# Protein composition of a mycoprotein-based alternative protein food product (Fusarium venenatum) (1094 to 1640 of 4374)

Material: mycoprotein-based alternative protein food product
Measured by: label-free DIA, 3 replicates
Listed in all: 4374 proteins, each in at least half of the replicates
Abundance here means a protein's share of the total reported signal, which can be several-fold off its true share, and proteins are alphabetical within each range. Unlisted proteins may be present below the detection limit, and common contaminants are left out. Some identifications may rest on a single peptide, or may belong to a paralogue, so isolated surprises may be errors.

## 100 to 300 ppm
A0A2L2SN75, Nucleoporin NSP1-like C-terminal domain-containing protein
A0A2L2SQ23, J domain-containing protein
A0A2L2SQH0, Transcription factor CBF/NF-Y/archaeal histone domain-containing protein
A0A2L2SSU4, TIGR01456 family HAD hydrolase
A0A2L2SYF3, 20S-pre-rRNA D-site endonuclease NOB1
A0A2L2T2E0, DNA-directed RNA polymerases I, II, and III subunit RPABC1
A0A2L2T4L2, CID domain-containing protein
A0A2L2T4L6, Uncharacterized protein
A0A2L2T548, Phosphatidylglycerol/phosphatidylinositol transfer protein
A0A2L2T5C5, Small nuclear ribonucleoprotein Sm D2
A0A2L2T6F8, Ras-related protein Rab-6B
A0A2L2T7E4, Cytochrome c oxidase subunit 9, mitochondrial
A0A2L2T7Q9, D-lactate dehydratase
A0A2L2T8G4, Phosphoserine phosphatase
A0A2L2T8G7, Ribosomal_L53 domain-containing protein
A0A2L2T8Q7, Ribulose-phosphate 3-epimerase
A0A2L2T8R9, FMC1 protein family
A0A2L2T8Z5, GTP-binding protein ypt5
A0A2L2TB28, Methionine aminopeptidase 2
A0A2L2TC80, Splicing factor U2AF subunit
A0A2L2TEZ3, Ras-related protein Rab-11B
A0A2L2TF32, dihydroxy-acid dehydratase
A0A2L2TFA1, Vacuolar aminopeptidase 1
A0A2L2TIS5, MoaB/Mog domain-containing protein
A0A2L2TIX1, Brix domain-containing protein
A0A2L2TJG9, Anaphase-promoting complex subunit 4 WD40 domain-containing protein
A0A2L2TK84, DUF1690 domain-containing protein
A0A2L2TKT7, V-type proton ATPase subunit C
A0A2L2TKU3, ANK_REP_REGION domain-containing protein
A0A2L2TL63, DUF866-domain-containing protein
A0A2L2TL77, Nudix hydrolase domain-containing protein
A0A2L2TMP3, Imidazole glycerol phosphate synthase hisHF
A0A2L2TMZ7, Thiol methyltransferase
A0A2L2TNC9, E3 ubiquitin-protein ligase
A0A2L2TR32, NADH dehydrogenase [ubiquinone] 1 beta subcomplex subunit 3
A0A2L2TS90, RuvB-like helicase
A0A2L2TTH2, AMP-binding domain-containing protein
A0A2L2TVS0, Pyridoxal phosphate homeostasis protein
A0A2L2U341, Amidohydrolase-related domain-containing protein
A0A2L2U4R3, Ribosomal protein S15
A0A2L2U5I3, NAD-dependent epimerase/dehydratase domain-containing protein

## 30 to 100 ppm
A0A2L2SMM1, Uncharacterized protein
A0A2L2SMR6, Mitochondrial thiamine pyrophosphate carrier 1
A0A2L2SN03, 4-nitrophenylphosphatase
A0A2L2SN83, RRM domain-containing protein
A0A2L2SNI3, NADH dehydrogenase [ubiquinone] 1 alpha subcomplex subunit
A0A2L2SNT2, Heat shock factor binding protein 1
A0A2L2SNV2, SnoaL-like domain-containing protein
A0A2L2SP32, Phospholipase/carboxylesterase/thioesterase domain-containing protein
A0A2L2SP84, Uncharacterized protein
A0A2L2SPM2, SMP-30/Gluconolactonase/LRE-like region domain-containing protein
A0A2L2SPQ5, RRM domain-containing protein
A0A2L2SPU1, Dimethylaniline monooxygenase
A0A2L2SPW9, Translation initiation factor eIF4E3
A0A2L2SQ33, Uncharacterized protein
A0A2L2SQ88, Signal recognition particle subunit SRP14
A0A2L2SQD9, Aldehyde dehydrogenase domain-containing protein
A0A2L2SQF0, Carboxypeptidase
A0A2L2SQF5, Cleavage and polyadenylation specificity factor subunit 5
A0A2L2SQK0, Ribosomal protein S12
A0A2L2SQL9, DNA polymerase alpha subunit B
A0A2L2SQN6, Alpha-1,4 glucan phosphorylase
A0A2L2SQT9, Mitochondrial outer membrane translocase complex, subunit Tom5
A0A2L2SQU7, 5-aminolevulinate synthase
A0A2L2SRA5, Clavaminate synthase-like protein
A0A2L2SRE7, Peroxisomal membrane protein PEX14
A0A2L2SRF0, Splicing factor YJU2
A0A2L2SRI3, Transcription factor CBF/NF-Y/archaeal histone domain-containing protein
A0A2L2SRL2, AMP-binding domain-containing protein
A0A2L2SRN2, Letm1 RBD domain-containing protein
A0A2L2SRN9, WD_REPEATS_REGION domain-containing protein
A0A2L2SRY9, C3H1-type domain-containing protein
A0A2L2SS32, Glc8 protein
A0A2L2SS37, Signal recognition particle 54 kDa protein
A0A2L2SS55, H/ACA ribonucleoprotein complex subunit NOP10
A0A2L2SS56, C2H2-type domain-containing protein
A0A2L2SSG0, Aspartate aminotransferase
A0A2L2SSH4, Endocytosis protein 3
A0A2L2SSN6, diphthine methyl ester synthase
A0A2L2SSQ2, Glucosidase 2 subunit beta
A0A2L2SST6, ARM-like repeat-containing protein
A0A2L2ST11, Conserved glutamic acid rich protein
A0A2L2STA4, ARID domain-containing protein
A0A2L2STF3, Uncharacterized protein
A0A2L2STI5, PH domain-containing protein
A0A2L2STK6, Phenazine biosynthesis protein
A0A2L2STN4, Isovaleryl-CoA dehydrogenase
A0A2L2STP5, RmlD-like substrate binding domain-containing protein
A0A2L2SU00, Chitin biosynthesis protein CHS5
A0A2L2SU12, DNA-directed RNA polymerase RBP11-like dimerisation domain-containing protein
A0A2L2SU18, Actin cytoskeleton-regulatory complex protein PAN1
A0A2L2SU34, PUA domain-containing protein
A0A2L2SU59, MHD domain-containing protein
A0A2L2SUA5, Stress-response A/B barrel domain-containing protein
A0A2L2SUN9, Tyrosine specific protein phosphatases domain-containing protein
A0A2L2SUR5, TFIIS N-terminal domain-containing protein
A0A2L2SUS5, L-type lectin-like domain-containing protein
A0A2L2SV37, Serine/threonine-protein phosphatase
A0A2L2SVC6, Uncharacterized protein
A0A2L2SVG9, N-acetyltransferase domain-containing protein
A0A2L2SVR7, Peptidase S59 domain-containing protein
A0A2L2SVS0, Nucleotide-diphospho-sugar transferase domain-containing protein
A0A2L2SVW7, Electron transfer flavoprotein-ubiquinone oxidoreductase
A0A2L2SW78, Mitochondrial pyruvate carrier
A0A2L2SWB2, 50S ribosomal protein YmL27
A0A2L2SWE0, Myosin heavy chain
A0A2L2SWE4, Serine/threonine-protein phosphatase
A0A2L2SWH2, Ras-like protein
A0A2L2SWL0, DsDNA-binding protein PDCD5
A0A2L2SWP5, IMP-specific 5'-nucleotidase 1
A0A2L2SWY8, Nucleoporin Nup54 alpha-helical domain-containing protein
A0A2L2SXE0, Integral membrane protein
A0A2L2SXI0, UBC core domain-containing protein
A0A2L2SXR2, DOA4-independent degradation protein 4
A0A2L2SXU1, FAR1 domain-containing protein
A0A2L2SY35, INTRADIOL_DIOXYGENAS domain-containing protein
A0A2L2SY75, Glycerol-3-phosphate dehydrogenase
A0A2L2SYG1, 50S ribosomal protein L14
A0A2L2SYI1, Peroxidase
A0A2L2SYK5, nitric oxide dioxygenase
A0A2L2SYK9, Probable glucan endo-1,3-beta-glucosidase eglC
A0A2L2SYX7, GST N-terminal domain-containing protein
A0A2L2SZQ2, Glutamate decarboxylase
A0A2L2SZR6, Oxysterol-binding protein-like protein 1
A0A2L2SZT1, Ring finger domain protein
A0A2L2SZZ4, DUF4704 domain-containing protein
A0A2L2T031, Tryptophan synthase beta chain-like PALP domain-containing protein
A0A2L2T099, Integral membrane protein
A0A2L2T0A7, Aminotransferase class I/classII domain-containing protein
A0A2L2T0D0, Casein kinase II subunit beta
A0A2L2T0D7, Uncharacterized protein
A0A2L2T0F1, Ribosomal protein L10e/L16 domain-containing protein
A0A2L2T0G0, Protein kinase domain-containing protein
A0A2L2T0N0, Pseudouridine synthase I TruA alpha/beta domain-containing protein
A0A2L2T0P1, Transcription elongation factor SPT4
A0A2L2T0Q8, Vacuolar ATP synthase subunit D
A0A2L2T0R9, WD_REPEATS_REGION domain-containing protein
A0A2L2T0S2, ER membrane protein complex subunit 2
A0A2L2T0S8, Inosine/uridine-preferring nucleoside hydrolase domain-containing protein
A0A2L2T0W2, GTP-binding protein rhb1
A0A2L2T0Y6, Dihydroneopterin aldolase/epimerase domain-containing protein
A0A2L2T104, EKC/KEOPS complex subunit PCC1
A0A2L2T134, Protein-serine/threonine kinase
A0A2L2T141, Glycos_transf_3 domain-containing protein
A0A2L2T142, Bromo domain-containing protein
A0A2L2T1A0, Scaffold protein Nfu/NifU N-terminal domain-containing protein
A0A2L2T1A3, 5'-3' exoribonuclease 1
A0A2L2T1E8, Diphthamide biosynthesis protein 4
A0A2L2T1F6, PRA1 family protein
A0A2L2T1H4, Urease
A0A2L2T1K2, RRM domain-containing protein
A0A2L2T1Q8, Helicase ATP-binding domain-containing protein
A0A2L2T1R8, 2'-phosphotransferase
A0A2L2T228, DUF1776-domain-containing protein
A0A2L2T254, 3'(2'),5'-bisphosphate nucleotidase
A0A2L2T2B0, Importin N-terminal domain-containing protein
A0A2L2T2G0, Guanine nucleotide-binding protein subunit gamma
A0A2L2T2G6, PXA domain-containing protein
A0A2L2T2J7, ER membrane protein complex subunit 1
A0A2L2T2N1, ATPase V1 complex subunit H C-terminal domain-containing protein
A0A2L2T2N2, Threonine dehydratase
A0A2L2T2P8, Cullin family profile domain-containing protein
A0A2L2T2R6, Vacuolar protein sorting-associated protein 17
A0A2L2T2V3, Arf-GAP domain-containing protein
A0A2L2T2X7, ABC transporter domain-containing protein
A0A2L2T350, methylmalonate-semialdehyde dehydrogenase (CoA acylating)
A0A2L2T379, HIG1 domain-containing protein
A0A2L2T384, Nucleolar GTP-binding protein 2
A0A2L2T3A6, NmrA-like domain-containing protein
A0A2L2T3C6, Nuclear pore protein
A0A2L2T3G5, Uncharacterized protein
A0A2L2T3H8, Thioredoxin-like_fold domain-containing protein
A0A2L2T3I9, Choline-sulfatase
A0A2L2T3J7, UBC core domain-containing protein
A0A2L2T3L2, RRM domain-containing protein
A0A2L2T3S2, Protein MGR2
A0A2L2T3T8, CFEM domain-containing protein
A0A2L2T411, Mitochondrial zinc maintenance protein 1, mitochondrial
A0A2L2T479, NmrA-like domain-containing protein
A0A2L2T4A0, ubiquitinyl hydrolase 1
A0A2L2T4A8, DNA-directed RNA polymerases I, II, and III subunit RPABC5
A0A2L2T4E1, Cystathionine gamma-synthase
A0A2L2T4H0, Ubiquinone biosynthesis protein
A0A2L2T4M4, adenosylmethionine decarboxylase
A0A2L2T4M6, Succinate-semialdehyde dehydrogenase
A0A2L2T4R7, Histone-binding protein RBBP4 N-terminal domain-containing protein
A0A2L2T4S0, WD_REPEATS_REGION domain-containing protein
A0A2L2T4S5, RanBD1 domain-containing protein
A0A2L2T4S7, isopentenyl-diphosphate Delta-isomerase
A0A2L2T4U9, Glycogen debranching enzyme
A0A2L2T4V0, WD_REPEATS_REGION domain-containing protein
A0A2L2T500, pyridoxal 5'-phosphate synthase
A0A2L2T510, PX domain-containing protein
A0A2L2T513, PUM-HD domain-containing protein
A0A2L2T516, Allergen Asp f 4
A0A2L2T543, Uncharacterized protein
A0A2L2T569, Apple domain-containing protein
A0A2L2T584, BAR domain-containing protein
A0A2L2T586, PWWP domain-containing protein
A0A2L2T596, Thioredoxin domain-containing protein
A0A2L2T5A1, NAD-dependent epimerase/dehydratase domain-containing protein
A0A2L2T5A7, ribose-phosphate diphosphokinase
A0A2L2T5B2, DSBA-like thioredoxin domain-containing protein
A0A2L2T5D3, SH3 domain-containing protein
A0A2L2T5H5, RWD domain-containing protein
A0A2L2T5I1, precorrin-2 dehydrogenase
A0A2L2T5K1, THIF-type NAD/FAD binding fold domain-containing protein
A0A2L2T5M5, Peroxisomal targeting signal receptor
A0A2L2T5M8, Kynurenine formamidase
A0A2L2T5N2, Succinate dehydrogenase assembly factor 3
A0A2L2T5T6, Uncharacterized protein
A0A2L2T616, Thiamine phosphate synthase
A0A2L2T637, WW domain-containing protein
A0A2L2T647, 3-hydroxy-3-methylglutaryl coenzyme A reductase
A0A2L2T665, UspA domain-containing protein
A0A2L2T673, FAD dependent oxidoreductase domain-containing protein
A0A2L2T685, Uncharacterized protein
A0A2L2T6I7, Rho-GAP domain-containing protein
A0A2L2T6J9, GST N-terminal domain-containing protein
A0A2L2T6N7, Amidohydrolase 3 domain-containing protein
A0A2L2T6P0, Mitochondrial-processing peptidase subunit alpha
A0A2L2T6Q9, Translation initiation factor eIF2B subunit gamma
A0A2L2T6R5, Probable Xaa-Pro aminopeptidase P
A0A2L2T6T9, 4HBT domain-containing protein
A0A2L2T6Y2, ChrR-like cupin domain-containing protein
A0A2L2T6Z3, V-type proton ATPase subunit G
A0A2L2T733, Ribosomal_S6 domain-containing protein
A0A2L2T739, Ribosomal protein L24E
A0A2L2T771, Isochorismatase-like domain-containing protein
A0A2L2T7D6, chitin synthase
A0A2L2T7F5, NADH dehydrogenase [ubiquinone] 1 beta subcomplex subunit 11, mitochondrial
A0A2L2T7J3, N-acetyltransferase domain-containing protein
A0A2L2T7J4, Mitochondrial thiamine pyrophosphate carrier 1
A0A2L2T7L6, Microsomal glutathione S-transferase 3
A0A2L2T7Q8, RanBD1 domain-containing protein
A0A2L2T7S0, HET domain-containing protein
A0A2L2T7S2, Chalcone isomerase domain-containing protein
A0A2L2T7S4, Enoyl reductase (ER) domain-containing protein
A0A2L2T7T6, nicotinate phosphoribosyltransferase
A0A2L2T7V0, Carboxymuconolactone decarboxylase-like domain-containing protein
A0A2L2T7Y1, AB hydrolase-1 domain-containing protein
A0A2L2T823, NADH:flavin oxidoreductase/NADH oxidase N-terminal domain-containing protein
A0A2L2T845, Sugar phosphate phosphatase
A0A2L2T855, Fe-S cluster assembly protein DRE2
A0A2L2T879, 60S ribosomal protein L44
A0A2L2T883, Cytidine deaminase
A0A2L2T8K4, CCHC-type domain-containing protein
A0A2L2T8K5, Thioredoxin domain-containing protein
A0A2L2T8K8, 1-acylglycerone phosphate reductase
A0A2L2T8Q2, Uncharacterized protein
A0A2L2T8U2, DUF7918 domain-containing protein
A0A2L2T8V2, Citrate synthase
A0A2L2T943, Thiamine pyrophosphokinase
A0A2L2T952, Phosphoenolpyruvate carboxykinase (ATP)
A0A2L2T970, Maf-like protein
A0A2L2T9B8, Extragenic suppressor of kinetochore protein 1
A0A2L2T9F5, Tr-type G domain-containing protein
A0A2L2T9N0, DNA-directed RNA polymerase subunit
A0A2L2T9Q1, DNA/pantothenate metabolism flavoprotein C-terminal domain-containing protein
A0A2L2T9U1, Glycos_transf_1 domain-containing protein
A0A2L2TA22, Longin domain-containing protein
A0A2L2TA81, Protein kinase domain-containing protein
A0A2L2TAH0, Matrin-type domain-containing protein
A0A2L2TAH9, WIBG Mago-binding domain-containing protein
A0A2L2TAJ9, Thioesterase domain-containing protein
A0A2L2TAM0, Uncharacterized protein
A0A2L2TAQ7, SCP2 domain-containing protein
A0A2L2TAY9, WD_REPEATS_REGION domain-containing protein
A0A2L2TAZ7, O-methyltransferase domain-containing protein
A0A2L2TB60, ER membrane protein complex subunit 7 beta-sandwich domain-containing protein
A0A2L2TB61, Ribosome biogenesis protein RLP24
A0A2L2TB71, Thiamine-binding protein domain-containing protein
A0A2L2TB98, DNA-directed RNA polymerase RpoA/D/Rpb3-type domain-containing protein
A0A2L2TBA0, RRM domain-containing protein
A0A2L2TBD4, Uncharacterized protein
A0A2L2TBH7, Galactokinase
A0A2L2TBI2, Dolichyl-phosphate-mannose--protein mannosyltransferase
A0A2L2TBI6, H-type lectin domain-containing protein
A0A2L2TBL4, J domain-containing protein
A0A2L2TBN2, Presequence translocated-associated motor subunit PAM17
A0A2L2TBP3, UBC core domain-containing protein
A0A2L2TBS9, Uncharacterized protein
A0A2L2TBX0, Mitochondrial import inner membrane translocase subunit TIM23
A0A2L2TC57, Maltose/galactoside acetyltransferase domain-containing protein
A0A2L2TC88, Guanine nucleotide-binding protein subunit alpha
A0A2L2TCB3, Small secreted protein
A0A2L2TCE4, Ribosomal protein DAP3
A0A2L2TCF7, Apple domain-containing protein
A0A2L2TCG5, prephenate dehydratase
A0A2L2TCM8, PPR_long domain-containing protein
A0A2L2TCN2, DCG1 protein
A0A2L2TCV6, Glutathione synthetase
A0A2L2TCX3, Rho-GAP domain-containing protein
A0A2L2TD09, DUF410 domain-containing protein
A0A2L2TD22, Uncharacterized protein
A0A2L2TD62, Probable dipeptidyl-aminopeptidase B
A0A2L2TD68, Amine oxidase domain-containing protein
A0A2L2TDA3, Uncharacterized protein
A0A2L2TDB1, N-acetyltransferase domain-containing protein
A0A2L2TDI2, RRM domain-containing protein
A0A2L2TDK3, Dienelactone hydrolase domain-containing protein
A0A2L2TDR4, IST1 homolog
A0A2L2TDT9, Peptide hydrolase
A0A2L2TDW6, Beta-lactamase-related domain-containing protein
A0A2L2TDZ2, NFACT RNA-binding domain-containing protein
A0A2L2TE25, WD_REPEATS_REGION domain-containing protein
A0A2L2TEA6, NAD-specific glutamate dehydrogenase
A0A2L2TEE2, Isocitrate lyase
A0A2L2TEG4, FACT complex subunit POB3
A0A2L2TEH7, TATA-binding protein interacting (TIP20) domain-containing protein
A0A2L2TEI4, GS1 protein
A0A2L2TEJ5, Mitochondrial presequence protease
A0A2L2TEQ4, Galactose-1-phosphate uridylyltransferase
A0A2L2TET7, Glycosyl hydrolase family 63 C-terminal domain-containing protein
A0A2L2TEU7, AAA+ ATPase domain-containing protein
A0A2L2TEV2, ferroxidase
A0A2L2TEW8, Chitin synthase activator (Chs3)
A0A2L2TEZ5, PCI domain-containing protein
A0A2L2TF54, Translation initiation factor eIF-2B subunit delta
A0A2L2TF59, W2 domain-containing protein
A0A2L2TF76, GOLD domain-containing protein
A0A2L2TF77, DUF1770-domain-containing protein
A0A2L2TF81, Cytochrome b5 heme-binding domain-containing protein
A0A2L2TFC1, Uncharacterized protein
A0A2L2TFG1, Uncharacterized protein
A0A2L2TFI0, Pre-mRNA-splicing factor SPF27
A0A2L2TFI5, RNA-binding S4 domain-containing protein
A0A2L2TFJ0, Major facilitator superfamily transporter
A0A2L2TFK2, SRP9 domain-containing protein
A0A2L2TFK8, C2 domain-containing protein
A0A2L2TFM0, Ubiquitin-like domain-containing protein
A0A2L2TFN1, mRNA decay factor PAT1 domain-containing protein
A0A2L2TFP0, FAD dependent oxidoreductase domain-containing protein
A0A2L2TFQ1, Aldehyde dehydrogenase
A0A2L2TFV1, Protein BCP1
A0A2L2TFV7, LsmAD domain-containing protein
A0A2L2TFX4, Transcription factor IIA, alpha/beta subunit
A0A2L2TFZ3, cysteine desulfurase
A0A2L2TG42, Signal recognition particle SEC65 subunit
A0A2L2TG54, CobW/HypB/UreG nucleotide-binding domain-containing protein
A0A2L2TG85, Methyltransferase domain-containing protein
A0A2L2TGA8, DM2 domain-containing protein
A0A2L2TGB8, Small-subunit processome Utp21 domain-containing protein
A0A2L2TGD0, CHY-type domain-containing protein
A0A2L2TGE4, NIPSNAP domain-containing protein
A0A2L2TGF0, Maintenance of telomere capping protein 1
A0A2L2TGG6, Cytochrome b5 heme-binding domain-containing protein
A0A2L2TGK7, Kinesin-like protein
A0A2L2TGM4, Vacuolar protein sorting-associated protein 24
A0A2L2TGR9, HSF-type DNA-binding domain-containing protein
A0A2L2TGU5, Protein FYV4, mitochondrial
A0A2L2TGX4, Mitochondrial import protein 1
A0A2L2TH07, Carrier domain-containing protein
A0A2L2TH15, Uncharacterized protein
A0A2L2TH27, vesicle-fusing ATPase
A0A2L2TH90, Nudix hydrolase domain-containing protein
A0A2L2THA7, Inosine/uridine-preferring nucleoside hydrolase domain-containing protein
A0A2L2THL9, Enoyl-CoA hydratase
A0A2L2THS2, CP-type G domain-containing protein
A0A2L2THT0, Complex III subunit 9
A0A2L2THV1, Translocation protein sec66
A0A2L2THW4, Signal recognition particle subunit SRP68
A0A2L2THY6, Translation initiation factor 3 C-terminal domain-containing protein
A0A2L2TI14, Enoyl reductase (ER) domain-containing protein
A0A2L2TI19, Mitochondrial import inner membrane translocase subunit TIM22
A0A2L2TI38, WD_REPEATS_REGION domain-containing protein
A0A2L2TI45, Peroxidase
A0A2L2TI78, 54S ribosomal protein L4, mitochondrial
A0A2L2TI99, Acyl-CoA desaturase
A0A2L2TIC1, KRR1 small subunit processome component
A0A2L2TID5, Uncharacterized protein
A0A2L2TIE9, Developmental regulator flbA
A0A2L2TIK4, J domain-containing protein
A0A2L2TIM0, EF-hand domain-containing protein
A0A2L2TIR1, PA14 domain-containing protein
A0A2L2TIR2, BolA domain-containing protein
A0A2L2TIU2, Vacuolar protein sorting-associated protein 74
A0A2L2TIX6, RNA helicase
A0A2L2TIY3, RPA_C domain-containing protein
A0A2L2TJ01, ATP-dependent RNA helicase
A0A2L2TJ09, Cell wall protein PhiA
A0A2L2TJ36, RCC1-like domain-containing protein
A0A2L2TJ58, Histone H2A
A0A2L2TJA2, VOC domain-containing protein
A0A2L2TJD9, Mannose-6-phosphate isomerase
A0A2L2TJJ8, C2H2-type domain-containing protein
A0A2L2TJM2, 40S ribosomal protein S30
A0A2L2TJX1, AP-1 complex subunit gamma
A0A2L2TK31, Protein YIP
A0A2L2TK52, ENTH domain-containing protein
A0A2L2TK97, Glutathione S-transferase
A0A2L2TKR7, PA14 domain-containing protein
A0A2L2TKV5, Dolichyl-diphosphooligosaccharide--protein glycosyltransferase subunit WBP1
A0A2L2TKX0, Glucose-methanol-choline oxidoreductase N-terminal domain-containing protein
A0A2L2TL05, Myosin-1
A0A2L2TL36, Replication factor A protein 3
A0A2L2TL90, Sugar phosphate transporter domain-containing protein
A0A2L2TLD9, PPM-type phosphatase domain-containing protein
A0A2L2TLF8, RRM domain-containing protein
A0A2L2TLG7, Ribosome biogenesis protein NOP53
A0A2L2TM37, Ribosomal protein L18e/L15P domain-containing protein
A0A2L2TM38, hydroxymethylglutaryl-CoA lyase
A0A2L2TMB8, Aldehyde dehydrogenase domain-containing protein
A0A2L2TMC6, Nitronate monooxygenase domain-containing protein
A0A2L2TMJ0, Sugar phosphate transporter domain-containing protein
A0A2L2TMK5, Mitochondrial genome maintenance protein MGM101
A0A2L2TMK7, V-type proton ATPase subunit a
A0A2L2TMS2, Sacsin/Nov domain-containing protein
A0A2L2TMV3, DUF7907 domain-containing protein
A0A2L2TMV9, Protein kinase domain-containing protein
A0A2L2TMY1, Vacuolar-sorting protein SNF7
A0A2L2TMY9, Ribosomal RNA-processing protein 8
A0A2L2TN03, Pyrimidine 5'-nucleotidase
A0A2L2TN14, 7-alpha-hydroxysteroid dehydrogenase
A0A2L2TN44, Large ribosomal subunit protein uL23m
A0A2L2TN50, VWFA domain-containing protein
A0A2L2TN59, SAM-dependent MTase RsmB/NOP-type domain-containing protein
A0A2L2TN68, Cytochrome b5 heme-binding domain-containing protein
A0A2L2TN99, Nitrile-specifier protein 5
A0A2L2TNB3, Uncharacterized protein
A0A2L2TNE7, Ribosomal RNA-processing protein 40
A0A2L2TNI7, uroporphyrinogen-III synthase
A0A2L2TP25, CCHC-type domain-containing protein
A0A2L2TP27, K Homology domain-containing protein
A0A2L2TP37, Ubiquitin carboxyl-terminal hydrolase
A0A2L2TPB7, Calcipressin
A0A2L2TPG2, Rhodanese domain-containing protein
A0A2L2TPG3, 26S proteasome complex subunit SEM1
A0A2L2TPQ9, GFO_IDH_MocA domain-containing protein
A0A2L2TPR6, 1,3-beta-glucanosyltransferase
A0A2L2TPW8, Apple domain-containing protein
A0A2L2TPX9, GAF domain-containing protein
A0A2L2TPZ0, Delta-aminolevulinic acid dehydratase
A0A2L2TQ10, CENP-V/GFA domain-containing protein
A0A2L2TQ19, Enoyl reductase (ER) domain-containing protein
A0A2L2TQ29, Amidohydrolase-related domain-containing protein
A0A2L2TQ99, S4 RNA-binding domain-containing protein
A0A2L2TQD1, Uncharacterized protein
A0A2L2TQE1, Signal recognition particle subunit SRP72
A0A2L2TQH4, FAD-binding PCMH-type domain-containing protein
A0A2L2TQH7, GTP-binding protein rhoA
A0A2L2TQK7, Uncharacterized protein
A0A2L2TQN7, NADH dehydrogenase [ubiquinone] 1 beta subcomplex subunit 7
A0A2L2TRV4, CBM-cenC domain-containing protein
A0A2L2TS01, AB hydrolase-1 domain-containing protein
A0A2L2TS30, Amidase domain-containing protein
A0A2L2TS51, Uncharacterized protein
A0A2L2TS68, Enoyl reductase (ER) domain-containing protein
A0A2L2TSA7, Ribosomal_L13 domain-containing protein
A0A2L2TSB2, Mitochondrial carrier
A0A2L2TSC4, Structural maintenance of chromosomes protein
A0A2L2TSF2, NUP214 domain-containing protein
A0A2L2TSI5, N-acetyltransferase domain-containing protein
A0A2L2TSK0, PINc domain-containing protein
A0A2L2TSL4, UBC core domain-containing protein
A0A2L2TSM2, Hikeshi-like domain-containing protein
A0A2L2TSN3, Extracellular membrane protein CFEM domain-containing protein
A0A2L2TSN5, DNA-directed RNA polymerase subunit
A0A2L2TSP8, mRNA stability protein
A0A2L2TSS2, Autophagy-related protein 33
A0A2L2TST2, K Homology domain-containing protein
A0A2L2TSW7, Uncharacterized protein
A0A2L2TT44, DUF952 domain-containing protein
A0A2L2TT97, RRM domain-containing protein
A0A2L2TTF6, C2H2-type domain-containing protein
A0A2L2TTH9, MSP domain-containing protein
A0A2L2TTK1, Transcription elongation factor
A0A2L2TTS4, Cytokinin riboside 5'-monophosphate phosphoribohydrolase
A0A2L2TTX2, Peptidase C14 caspase domain-containing protein
A0A2L2TTY5, pyridoxal kinase
A0A2L2TU51, Uncharacterized protein
A0A2L2TU85, Ribosome production factor 2 homolog
A0A2L2TU97, TatD related DNase
A0A2L2TUD2, Fatty acid desaturase domain-containing protein
A0A2L2TUF0, Luciferase-like domain-containing protein
A0A2L2TUG8, Nuclear polyadenylated RNA-binding protein NAB2
A0A2L2TUI0, Protein kinase domain-containing protein
A0A2L2TUR3, Ribosomal protein S8
A0A2L2TUT2, Pyruvate carboxyltransferase domain-containing protein
A0A2L2TV25, DUF1783-domain-containing protein
A0A2L2TVE4, Cell division control protein 73 C-terminal domain-containing protein
A0A2L2TVI5, Mitochondrial import inner membrane translocase subunit
A0A2L2TVQ1, DNA-directed RNA polymerase I subunit rpa49
A0A2L2TVS4, NAD(+) diphosphatase
A0A2L2TVW0, NADH dehydrogenase [ubiquinone] iron-sulfur protein 5
A0A2L2TVW7, Aromatic amino acid beta-eliminating lyase/threonine aldolase domain-containing protein
A0A2L2TVY7, NECAP PHear domain-containing protein
A0A2L2TVY9, Protein arginine N-methyltransferase
A0A2L2TW02, Rhodanese domain-containing protein
A0A2L2TW08, Mitochondrial import inner membrane translocase subunit
A0A2L2TW16, Cytochrome c oxidase subunit 6B-like protein new16
A0A2L2TWA3, Protein kinase domain-containing protein
A0A2L2TWM4, Mitochondrial import inner membrane translocase subunit TIM54
A0A2L2TWV2, AB hydrolase-1 domain-containing protein
A0A2L2TWV6, Uncharacterized protein
A0A2L2TWW1, Heterokaryon incompatibility Het-C
A0A2L2TWY0, TGS domain-containing protein
A0A2L2TX11, Mitochondrial intermembrane space import and assembly protein 40
A0A2L2TX95, RING-type E3 ubiquitin transferase
A0A2L2TXG1, DNA-directed RNA polymerase subunit beta
A0A2L2TXJ4, Pre-mRNA-processing factor 19
A0A2L2TXR8, Ribosomal protein L30 ferredoxin-like fold domain-containing protein
A0A2L2TXT0, Trehalase
A0A2L2TXU4, Large ribosomal subunit protein mL49
A0A2L2TY32, Uncharacterized protein
A0A2L2TY33, Adenylyl cyclase-associated protein
A0A2L2TY69, UBC core domain-containing protein
A0A2L2TY98, Ribosomal protein bL31m N-terminal domain-containing protein
A0A2L2TYG2, RRM domain-containing protein
A0A2L2TYM8, YCII-related domain-containing protein
A0A2L2TYV2, V-type proton ATPase subunit
A0A2L2TZ23, Uncharacterized protein
A0A2L2TZI5, Defective in cullin neddylation protein
A0A2L2TZM1, Oxysterol-binding protein
A0A2L2TZQ7, 5-hydroxyisourate hydrolase
A0A2L2TZS8, OBG-type G domain-containing protein
A0A2L2TZZ0, Uncharacterized protein
A0A2L2U021, U3 small nucleolar RNA-associated protein 15 C-terminal domain-containing protein
A0A2L2U058, Haloacid dehalogenase, type II
A0A2L2U063, Replication protein A subunit
A0A2L2U0T5, Uncharacterized protein
A0A2L2U102, Protein kinase domain-containing protein
A0A2L2U195, Peptide hydrolase
A0A2L2U1A5, Protein HGH1 homolog
A0A2L2U1I8, UBC core domain-containing protein
A0A2L2U253, VID27 domain-containing protein
A0A2L2U276, Imidazoleglycerol-phosphate dehydratase
A0A2L2U287, Mitochondrial fusion and transport protein ugo1
A0A2L2U2F2, eIF-2B GDP-GTP exchange factor subunit alpha
A0A2L2U2F5, AB hydrolase-1 domain-containing protein
A0A2L2U2K0, Clp R domain-containing protein
A0A2L2U2L8, YbgI/family dinuclear metal center protein
A0A2L2U3A4, Glyco_transf_20 domain-containing protein
A0A2L2U3E0, Aminotransferase class I/classII domain-containing protein
A0A2L2U424, Actin-like protein ARP9
A0A2L2U4B1, Programmed cell death protein 2 C-terminal domain-containing protein
A0A2L2U4C4, Succinyl-CoA:3-ketoacid-coenzyme A transferase
A0A2L2U4C9, RPAP1_N domain-containing protein
A0A2L2U4I3, Inhibitor I9 domain-containing protein
A0A2L2U4T2, chitinase
A0A4P5QEF4, Filamentous hemagglutinin
A0A7V8YA96, Ribonuclease VapC
A5L6I6, RTX (Repeat in toxin) cytotoxin
BNA4, Kynurenine 3-monooxygenase
cnxH, Molybdopterin synthase catalytic subunit
COQ6, Ubiquinone biosynthesis monooxygenase COQ6, mitochondrial
EFM7, Protein N-terminal and lysine N-methyltransferase EFM7